Title: PF3D7_0813500 (PUB domain-containing protein, putative) in Plasmodium falciparum

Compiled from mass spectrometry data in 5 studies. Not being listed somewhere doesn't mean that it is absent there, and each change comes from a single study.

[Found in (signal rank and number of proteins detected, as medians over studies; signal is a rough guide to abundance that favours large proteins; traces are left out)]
- asexual blood stage (Plasmodium falciparum with Homo sapiens): no. 1600 of 5900 (1 study)
- cultured cells: no. 1600 of 3800 (2 studies, 1300 to 1900)
- stage V gametocytes: no. 1400 of 2300 (1 study)
- gametocytes: no. 2800 of 4300 (1 study)

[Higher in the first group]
- GID2 knockout vs wild type, in Plasmodium falciparum parasites in cultured human red blood cells, whole cell lysate: 1.5x (n=5)

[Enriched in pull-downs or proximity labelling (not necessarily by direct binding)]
- PhIL1-BirA-GFP with biotin vs wild-type 3D7 with biotin, in streptavidin pull-downs from Plasmodium falciparum PfPhIL1-BirA-GFP blood-stage parasites vs streptavidin pull-downs from Plasmodium falciparum 3D7 blood-stage parasites: 5.6x (n=2)